BT_1033 – 1,4-beta-mannosyl-N-acetylglucosamine phosphorylase, Bacteroides thetaiotaomicron

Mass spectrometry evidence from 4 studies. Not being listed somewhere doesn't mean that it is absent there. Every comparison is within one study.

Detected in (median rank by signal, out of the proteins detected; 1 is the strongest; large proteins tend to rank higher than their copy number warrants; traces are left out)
* cultured cells (Bacteroides thetaiotaomicron with Agathobacter rectalis) | rank 440 of 2000 (1 study)
* cultured cells | rank 540 of 1900 (4 studies, 180 to 800)

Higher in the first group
* egg-white protein vs glucose as sole carbon source [Bacteroides thetaiotaomicron VPI-5482 cultures in minimal medium]: 7.1x (n=3)
* mucin vs glucose as sole carbon source [Bacteroides thetaiotaomicron VPI-5482 cultures in minimal medium]: 4.6x (n=3)
* soy protein vs glucose as sole carbon source [Bacteroides thetaiotaomicron VPI-5482 cultures in minimal medium]: 5.4x (n=3)
* egg-white protein vs yeast protein as sole carbon source [Bacteroides thetaiotaomicron VPI-5482 cultures in minimal medium]: 4.1x (n=4)